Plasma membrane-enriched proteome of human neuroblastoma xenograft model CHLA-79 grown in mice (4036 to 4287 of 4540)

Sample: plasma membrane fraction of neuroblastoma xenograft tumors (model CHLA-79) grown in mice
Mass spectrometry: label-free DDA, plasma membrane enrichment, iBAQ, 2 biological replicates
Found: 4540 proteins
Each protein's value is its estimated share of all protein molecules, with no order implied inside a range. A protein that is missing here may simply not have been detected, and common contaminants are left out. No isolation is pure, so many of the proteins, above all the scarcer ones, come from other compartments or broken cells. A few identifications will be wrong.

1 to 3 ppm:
Protein AATF (AATF); annotated in: nucleus and nucleolus
ATP-binding cassette sub-family G member 1 (ABCG1); annotated in: endoplasmic reticulum and Golgi
Adhesion G protein-coupled receptor B3 (ADGRB3); annotated in: cell membrane
Glycogen debranching enzyme (AGL); annotated in: cytoplasm
Agrin (AGRN); annotated in: secreted and extracellular space
Succinate-semialdehyde dehydrogenase, mitochondrial (ALDH5A1); annotated in: mitochondrion
RNA demethylase ALKBH5 (ALKBH5); annotated in: nucleus
Ankyrin repeat and KH domain-containing protein 1 (ANKHD1); annotated in: cytoplasm
Ankyrin repeat domain-containing protein 13A (ANKRD13A); annotated in: cell membrane and late endosome
Putative ankyrin repeat domain-containing protein 20A3 (ANKRD20A3P/ANKRD20A1/ANKRD20A2P/…)
Serine/threonine-protein phosphatase 6 regulatory ankyrin repeat subunit B (ANKRD44)
Amyloid-beta A4 precursor protein-binding family A member 2 (APBA2)
Arf-GAP with Rho-GAP domain, ANK repeat and PH domain-containing protein 3 (ARAP3); annotated in: cytoplasm and cytoskeleton
Brefeldin A-inhibited guanine nucleotide-exchange protein 2 (ARFGEF2); annotated in: cytoplasm and membrane
Beta-arrestin-2 (ARRB2); annotated in: cytoplasm and nucleus
Argininosuccinate lyase (ASL)
Phospholipid-transporting ATPase VD (ATP10D); annotated in: cell membrane and endoplasmic reticulum
Sodium/potassium-transporting ATPase subunit alpha-2 (ATP1A2); annotated in: membrane and cell membrane
Phospholipid-transporting ATPase ID (ATP8B2); annotated in: cell membrane and endoplasmic reticulum
Attractin-like protein 1 (ATRNL1); annotated in: membrane
Transcriptional regulator ATRX (ATRX); annotated in: nucleus and chromosome
Ataxin-2 (ATXN2); annotated in: cytoplasm
Beclin-1 (BECN1); annotated in: cytoplasm and Golgi
Betaine--homocysteine S-methyltransferase 1 (BHMT); annotated in: cytoplasm and cytosol
BLOC-1-related complex subunit 6 (BORCS6); annotated in: lysosome
CDK5 and ABL1 enzyme substrate 2 (CABLES2)
Voltage-dependent calcium channel subunit alpha-2/delta-3 (CACNA2D3); annotated in: membrane
Calcium-binding and coiled-coil domain-containing protein 1 (CALCOCO1); annotated in: cytoplasm and nucleus
Calmodulin-regulated spectrin-associated protein 2 (CAMSAP2); annotated in: cytoplasm and cytoskeleton
Calpain-7 (CAPN7); annotated in: nucleus
Coiled-coil and C2 domain-containing protein 1A (CC2D1A); annotated in: cytoplasm and nucleus
Complement component C1q receptor (CD93); annotated in: cell membrane
Cell division cycle protein 23 homolog (CDC23)
Cdc42 effector protein 4 (CDC42EP4); annotated in: endomembrane system and cytoplasm
Cyclin-dependent kinase 16 (CDK16); annotated in: cytoplasm and cytoplasmic vesicle
Centrosomal protein of 290 kDa (CEP290); annotated in: cytoplasm and cytoskeleton
Chromodomain-helicase-DNA-binding protein 1-like (CHD1L); annotated in: nucleus and chromosome
Cytoskeleton-associated protein 2 (CKAP2); annotated in: cytoplasm and cytoskeleton
Cochlin (COCH); annotated in: secreted and extracellular space
Coilin (COIL); annotated in: nucleus and cajal body
Cleavage and polyadenylation specificity factor subunit 7 (CPSF7); annotated in: nucleus and cytoplasm
Ketimine reductase mu-crystallin (CRYM); annotated in: cytoplasm
Aspartate--tRNA ligase, mitochondrial (DARS2); annotated in: mitochondrion
Death domain-associated protein 6 (DAXX); annotated in: cytoplasm and nucleus
Protein DDI1 homolog 2 (DDI2); annotated in: cytoplasm and cytosol
Pre-mRNA-splicing factor ATP-dependent RNA helicase PRP16 (DHX38); annotated in: nucleus
Disco-interacting protein 2 homolog C (DIP2C)
Dynein axonemal assembly factor 10 (DNAAF10); annotated in: dynein axonemal particle
DnaJ homolog subfamily C member 1 (DNAJC1); annotated in: endoplasmic reticulum and nucleus
A-type potassium channel modulatory protein DPP6 (DPP6); annotated in: cell membrane
E3 ubiquitin-protein ligase DTX3L (DTX3L); annotated in: cytoplasm and nucleus
Dymeclin (DYM); annotated in: cytoplasm and Golgi
Ephrin-A5 (EFNA5); annotated in: cell membrane and membrane
Embryonal Fyn-associated substrate (EFS)
Eukaryotic translation initiation factor 2-alpha kinase 3 (EIF2AK3); annotated in: endoplasmic reticulum
Protein enabled homolog (ENAH); annotated in: cytoplasm and cytoskeleton
Exocyst complex component 6 (EXOC6); annotated in: cytoplasm and perinuclear region
Exostosin-like 3 (EXTL3); annotated in: endoplasmic reticulum and Golgi
Fatty acid-binding protein, heart (FABP3); annotated in: cytoplasm
FAS-associated factor 1 (FAF1); annotated in: nucleus
Fanconi anemia group I protein (FANCI); annotated in: nucleus and cytoplasm
FAST kinase domain-containing protein 2, mitochondrial (FASTKD2); annotated in: mitochondrion
F-box/WD repeat-containing protein 11 (FBXW11); annotated in: cytoplasm and nucleus
NADPH:adrenodoxin oxidoreductase, mitochondrial (FDXR); annotated in: mitochondrion
FH1/FH2 domain-containing protein 1 (FHOD1); annotated in: cytoplasm and cytoskeleton
FLYWCH family member 2 (FLYWCH2)
Fibronectin type III domain-containing protein 7 (FNDC7); annotated in: secreted
Forkhead box protein K1 (FOXK1); annotated in: nucleus and cytoplasm
GRB2-associated-binding protein 2 (GAB2); annotated in: cytoplasm and cell membrane
Ribosome-releasing factor 2, mitochondrial (GFM2); annotated in: mitochondrion
ADP-ribosylation factor-binding protein GGA3 (GGA3); annotated in: Golgi and endosome membrane
Mannose-1-phosphate guanylyltransferase regulatory subunit alpha (GMPPA); annotated in: cytoplasm
Mannose-1-phosphate guanylyltransferase catalytic subunit beta (GMPPB); annotated in: cytoplasm
GPN-loop GTPase 1 (GPN1); annotated in: cytoplasm and nucleus
Lysosomal cholesterol signaling protein (GPR155); annotated in: lysosome
G-protein-signaling modulator 2 (GPSM2); annotated in: cytoplasm and cell cortex
Beta-adrenergic receptor kinase 1 (GRK2); annotated in: cytoplasm and cell membrane
Metabotropic glutamate receptor 1 (GRM1); annotated in: cell membrane and postsynaptic cell membrane
Glutathione synthetase (GSS)
Glutathione S-transferase C-terminal domain-containing protein (GSTCD); annotated in: cytoplasm
GTP-binding protein 2 (GTPBP2)
Hyaluronan and proteoglycan link protein 4 (HAPLN4); annotated in: secreted and extracellular space
HAUS augmin-like complex subunit 6 (HAUS6); annotated in: cytoplasm and cytoskeleton
HAUS augmin-like complex subunit 7 (HAUS7); annotated in: cytoplasm and cytoskeleton
HEAT repeat-containing protein 1 (HEATR1); annotated in: nucleus and nucleolus
HEAT repeat-containing protein 3 (HEATR3)
HEAT repeat-containing protein 5B (HEATR5B); annotated in: cytoplasm and perinuclear region
Probable E3 ubiquitin-protein ligase HECTD4 (HECTD4); annotated in: membrane
Lymphoid-specific helicase (HELLS); annotated in: nucleus
E3 ubiquitin-protein ligase HERC2 (HERC2); annotated in: cytoplasm and cytoskeleton
3-hydroxy-3-methylglutaryl-coenzyme A reductase (HMGCR); annotated in: endoplasmic reticulum and peroxisome
Protein Hook homolog 1 (HOOK1); annotated in: cytoplasm and cytoskeleton
Hyccin (HYCC1); annotated in: cytoplasm and cytosol
Intraflagellar transport protein 56 (IFT56); annotated in: cell projection and cilium
Protein turtle homolog A (IGSF9); annotated in: cell membrane and synapse
Inositol polyphosphate 5-phosphatase K (INPP5K); annotated in: endoplasmic reticulum and cytoplasm
Integrator complex subunit 4 (INTS4); annotated in: nucleus and cytoplasm
Importin-8 (IPO8); annotated in: cytoplasm and nucleus
Integrin alpha-IIb (ITGA2B); annotated in: membrane
E3 ubiquitin-protein ligase KCMF1 (KCMF1); annotated in: cytoplasm and late endosome
A-type voltage-gated potassium channel KCND3 (KCND3); annotated in: cell membrane and sarcolemma
Dyslexia-associated protein KIAA0319-like protein (KIAA0319L); annotated in: cytoplasmic granule membrane and Golgi
Kinesin-like protein KIF26A (KIF26A); annotated in: cytoplasm and cytoskeleton
Kinesin-like protein KIF3B (KIF3B); annotated in: cytoplasm and cytoskeleton
Kinesin heavy chain isoform 5A (KIF5A); annotated in: cytoplasm and perinuclear region
Kelch-like protein 13 (KLHL13)
La-related protein 7 (LARP7); annotated in: nucleus and nucleoplasm
Lethal(2) giant larvae protein homolog 1 (LLGL1); annotated in: early endosome membrane and Golgi
Lon protease homolog 2, peroxisomal (LONP2); annotated in: peroxisome
Phosphatidate phosphatase LPIN1 (LPIN1); annotated in: cytoplasm and cytosol
Leucine-rich repeat and calponin homology domain-containing protein 1 (LRCH1); annotated in: cytoplasm
DISP complex protein LRCH3 (LRCH3); annotated in: cytoplasm
Leucine-rich repeats and immunoglobulin-like domains protein 2 (LRIG2); annotated in: cell membrane and cytoplasm
Leucine-rich repeat transmembrane neuronal protein 2 (LRRTM2); annotated in: cell membrane and postsynaptic cell membrane
Leucine-rich repeat transmembrane neuronal protein 4 (LRRTM4); annotated in: cell membrane and postsynaptic cell membrane
E3 ubiquitin-protein ligase LRSAM1 (LRSAM1); annotated in: cytoplasm
Protein LSM14 homolog B (LSM14B); annotated in: cytoplasm and cytoplasmic ribonucleoprotein granule
MANSC domain-containing protein 1 (MANSC1); annotated in: membrane
Dual specificity mitogen-activated protein kinase kinase 4 (MAP2K4); annotated in: cytoplasm and nucleus
Mitogen-activated protein kinase kinase kinase 12 (MAP3K12); annotated in: cytoplasm and cell membrane
Microtubule-associated protein tau (MAPT); annotated in: cytoplasm and cytosol
Serine/threonine-protein kinase MARK2 (MARK2); annotated in: cell membrane and cytoplasm
Major facilitator superfamily domain-containing protein 6 (MFSD6); annotated in: membrane
Alpha-1,3-mannosyl-glycoprotein 2-beta-N-acetylglucosaminyltransferase (MGAT1); annotated in: Golgi and cytoplasm
Matrix metalloproteinase-16 (MMP16); annotated in: cell membrane and secreted
Vacuolar fusion protein MON1 homolog B (MON1B)
Small ribosomal subunit protein uS9m (MRPS9); annotated in: mitochondrion
DNA mismatch repair protein Msh3 (MSH3)
Metastasis-associated protein MTA1 (MTA1); annotated in: nucleus and cytoplasm
Microtubule cross-linking factor 2 (MTCL2); annotated in: cytoplasm and cytoskeleton
N-alpha-acetyltransferase 50 (NAA50); annotated in: cytoplasm and nucleus
Neuron navigator 1 (NAV1); annotated in: cytoplasm and cytoskeleton
Neurofilament light polypeptide (NEFL); annotated in: cell projection and axon
Neurolysin, mitochondrial (NLN); annotated in: mitochondrion and cytoplasm
Nucleoside diphosphate kinase homolog 7 (NME7); annotated in: cytoplasm and cytoskeleton
RNA-binding protein NOB1 (NOB1); annotated in: nucleus
Nucleolar complex protein 4 homolog (NOC4L); annotated in: nucleus and nucleolus
Nucleolar protein 6 (NOL6); annotated in: nucleus and nucleolus
Nucleolar protein 16 (NOP16); annotated in: nucleus and nucleolus
Nitric oxide synthase 3 (NOS3); annotated in: cell membrane and membrane
Nardilysin (NRDC); annotated in: mitochondrion and cell projection
NEDD8 ultimate buster 1 (NUB1); annotated in: nucleus
Nucleoporin Nup37 (NUP37); annotated in: chromosome and centromere
Ornithine aminotransferase, mitochondrial (OAT); annotated in: mitochondrion
UDP-N-acetylglucosamine--peptide N-acetylglucosaminyltransferase 110 kDa subunit (OGT); annotated in: nucleus and cytoplasm
Oxysterol-binding protein-related protein 2 (OSBPL2); annotated in: cytoplasm and cytosol
Protein kinase C and casein kinase substrate in neurons protein 3 (PACSIN3); annotated in: cytoplasm and cell membrane
Protocadherin beta-2 (PCDHB2); annotated in: cell membrane
Phosducin-like protein 3 (PDCL3); annotated in: cytoplasm and perinuclear region
Pescadillo homolog (PES1); annotated in: nucleus and nucleolus
Peroxisomal biogenesis factor 19 (PEX19); annotated in: cytoplasm and peroxisome
Glucose 1,6-bisphosphate synthase (PGM2L1); annotated in: cytoplasm and cytosol
Phosphatidylinositol 4-kinase type 2-beta (PI4K2B); annotated in: cytoplasm and cytosol
Putative PIP5K1A and PSMD4-like protein (PIPSL); annotated in: cytoplasm
Membrane-associated phosphatidylinositol transfer protein 1 (PITPNM1); annotated in: cytoplasm and Golgi
Plakophilin-4 (PKP4); annotated in: cell junction and desmosome
Plexin-A4 (PLXNA4); annotated in: cell membrane
Mismatch repair endonuclease PMS2 (PMS2); annotated in: nucleus
DNA polymerase alpha subunit B (POLA2); annotated in: nucleus
DNA polymerase delta subunit 2 (POLD2); annotated in: nucleus
DNA-directed RNA polymerase I subunit RPA2 (POLR1B); annotated in: nucleus and nucleolus
DNA-directed RNA polymerase III subunit RPC1 (POLR3A); annotated in: nucleus and cytoplasm
DNA-directed RNA polymerase III subunit RPC2 (POLR3B); annotated in: nucleus and cytoplasm
DNA-directed RNA polymerase, mitochondrial (POLRMT); annotated in: mitochondrion
Serine/threonine-protein phosphatase 4 regulatory subunit 1 (PPP4R1)
Serine/threonine-protein phosphatase 4 regulatory subunit 2 (PPP4R2); annotated in: cytoplasm and cytoskeleton
Proline-rich protein PRCC (PRCC); annotated in: nucleus
Protein PRRC2A (PRRC2A); annotated in: cytoplasm and nucleus
Proline-rich transmembrane protein 2 (PRRT2); annotated in: cell membrane and presynaptic cell membrane
PH and SEC7 domain-containing protein 3 (PSD3); annotated in: cell membrane and cell projection
Geranylgeranyl transferase type-2 subunit alpha (RABGGTA)
RAF proto-oncogene serine/threonine-protein kinase (RAF1); annotated in: cytoplasm and cell membrane
Ras GTPase-activating protein 3 (RASA3); annotated in: cell membrane
Ras GTPase-activating protein nGAP (RASAL2)
RNA-binding protein 26 (RBM26)
Replication factor C subunit 1 (RFC1); annotated in: nucleus
Regulating synaptic membrane exocytosis protein 2 (RIMS2); annotated in: cell membrane and synapse
Ras and Rab interactor 1 (RIN1); annotated in: cytoplasm and membrane
E3 ubiquitin-protein ligase BRE1B (RNF40); annotated in: nucleus
Roundabout homolog 1 (ROBO1); annotated in: cell membrane and cell projection
Rho-associated protein kinase 1 (ROCK1); annotated in: cytoplasm and cytoskeleton
Ribosomal RNA processing protein 1 homolog A (RRP1); annotated in: nucleus and nucleolus
Reticulon-4 receptor-like 2 (RTN4RL2); annotated in: cell membrane and membrane raft
RUN and FYVE domain-containing protein 1 (RUFY1); annotated in: early endosome membrane
Ribitol-5-phosphate xylosyltransferase 1 (RXYLT1); annotated in: Golgi
Store-operated calcium entry-associated regulatory factor (SARAF); annotated in: endoplasmic reticulum
Protein sidekick-2 (SDK2); annotated in: cell membrane and synapse
Protein transport protein Sec24A (SEC24A); annotated in: cytoplasmic vesicle and copii-coated vesicle membrane
Semaphorin-4B (SEMA4B); annotated in: membrane
Paired amphipathic helix protein Sin3a (SIN3A); annotated in: nucleus and nucleolus
NAD-dependent protein deacetylase sirtuin-1 (SIRT1); annotated in: nucleus and pml body
SLAIN motif-containing protein 2 (SLAIN2); annotated in: cytoplasm and cytoskeleton
Solute carrier family 12 member 4 (SLC12A4); annotated in: cell membrane
Large neutral amino acids transporter small subunit 4 (SLC43A2); annotated in: cell membrane and basolateral cell membrane
Sodium/calcium exchanger 3 (SLC8A3); annotated in: cell membrane and perikaryon
SWI/SNF-related matrix-associated actin-dependent regulator of chromatin subfamily D member 1 (SMARCD1); annotated in: nucleus
Sorting nexin-9 (SNX9); annotated in: cytoplasmic vesicle membrane and cell membrane
Son of sevenless homolog 1 (SOS1)
Protein Spindly (SPDL1); annotated in: cytoplasm and cytoskeleton
Spectrin alpha chain, erythrocytic 1 (SPTA1); annotated in: cytoplasm and cytoskeleton
SLIT-ROBO Rho GTPase-activating protein 2 (SRGAP2); annotated in: cell membrane and cell projection
Signal recognition particle 19 kDa protein (SRP19); annotated in: cytoplasm and nucleus
Syntaxin-binding protein 2 (STXBP2)
Syntaxin-binding protein 4 (STXBP4); annotated in: cytoplasm
SUN domain-containing protein 2 (SUN2); annotated in: nucleus and endosome membrane
ATP-dependent RNA helicase SUPV3L1, mitochondrial (SUPV3L1); annotated in: nucleus and mitochondrion
Synapsin-1 (SYN1); annotated in: synapse and Golgi
Transforming acidic coiled-coil-containing protein 2 (TACC2); annotated in: cytoplasm and nucleus
TATA-binding protein-associated factor 2N (TAF15); annotated in: nucleus and cytoplasm
Phosphatidate cytidylyltransferase, mitochondrial (TAMM41); annotated in: mitochondrion
Transmembrane anterior posterior transformation protein 1 homolog (TAPT1); annotated in: cytoplasm and cytoskeleton
TBC1 domain family member 23 (TBC1D23); annotated in: Golgi and cytoplasmic vesicle
Transcription elongation regulator 1 (TCERG1); annotated in: nucleus
Ribosome quality control complex subunit TCF25 (TCF25); annotated in: nucleus and cytoplasm
Tectonic-2 (TCTN2); annotated in: membrane and cytoplasm
Tuftelin-interacting protein 11 (TFIP11); annotated in: cytoplasm and nucleus
Transducin-like enhancer protein 4 (TLE4/TLE1); annotated in: nucleus
Transmembrane protein 131 (TMEM131); annotated in: membrane
Trimeric intracellular cation channel type A (TMEM38A); annotated in: sarcoplasmic reticulum membrane and nucleus
Torsin-3A (TOR3A); annotated in: cytoplasm and endoplasmic reticulum
TraB domain-containing protein (TRABD)
Trafficking protein particle complex subunit 10 (TRAPPC10); annotated in: Golgi
Trafficking protein particle complex subunit 11 (TRAPPC11); annotated in: Golgi
Trafficking protein particle complex subunit 8 (TRAPPC8); annotated in: Golgi
Tripartite motif-containing protein 46 (TRIM46); annotated in: cell projection and axon
Triple functional domain protein (TRIO); annotated in: cytoplasm and cell projection
tRNA (guanine(27)-N(2))-dimethyltransferase (TRMT1L); annotated in: nucleus and nucleolus
CCA tRNA nucleotidyltransferase 1, mitochondrial (TRNT1); annotated in: mitochondrion and cytoplasm
Tetratricopeptide repeat protein 4 (TTC4); annotated in: nucleus and nucleoplasm
Gamma-tubulin complex component 4 (TUBGCP4); annotated in: cytoplasm and cytoskeleton
Alpha-taxilin (TXLNA)
Thioredoxin-interacting protein (TXNIP); annotated in: cytoplasm and nucleus
Ubiquitin-ribosomal protein eL40 fusion protein (UBA52/UBB/UBC); annotated in: cytoplasm and nucleus
Protein unc-13 homolog B (UNC13B); annotated in: cytoplasm and membrane
Nucleolar pre-ribosomal-associated protein 1 (URB1); annotated in: nucleus and nucleolus
Ubiquitin carboxyl-terminal hydrolase 15 (USP15); annotated in: cytoplasm and nucleus
U3 small nucleolar RNA-associated protein 4 homolog (UTP4); annotated in: nucleus and nucleolus
Protein virilizer homolog (VIRMA); annotated in: nucleus and nucleoplasm
WASH complex subunit 4 (WASHC4); annotated in: early endosome
WASH complex subunit 5 (WASHC5); annotated in: cytoplasm and cytosol
WD repeat-containing protein 36 (WDR36); annotated in: nucleus and nucleolus
WD repeat-containing protein 7 (WDR7)
WD repeat-containing protein 81 (WDR81); annotated in: early endosome membrane and late endosome membrane
WD repeat-containing protein 91 (WDR91); annotated in: early endosome membrane and late endosome membrane
Pre-mRNA-splicing factor SYF1 (XAB2); annotated in: nucleus
Zinc finger homeobox protein 3 (ZFHX3); annotated in: nucleus and cytoplasm
Zinc finger protein 185 (ZNF185); annotated in: cytoplasm and cytoskeleton
E3 ubiquitin-protein ligase ZNF598 (ZNF598); annotated in: cytoplasm and cytosol
Zinc-regulated GTPase metalloprotein activator 1A (ZNG1A/ZNG1B/ZNG1E/…); annotated in: nucleus

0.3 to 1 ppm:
Cyclin-dependent kinase 17 (CDK17)
Myosin-11 (MYH11); annotated in: melanosome
RNA polymerase I-specific transcription initiation factor RRN3 (RRN3/RRN3P2); annotated in: nucleus and nucleolus